LacCer 18:1;O2/22:1

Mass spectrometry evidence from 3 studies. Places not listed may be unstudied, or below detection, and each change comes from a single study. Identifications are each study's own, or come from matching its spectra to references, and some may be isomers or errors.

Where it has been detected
- dermal fibroblasts (Homo sapiens)	1 study
- liver (Mus musculus)	1 study
- liver tumor (Mus musculus)	1 study
- cortical neurons (Mus musculus)	1 study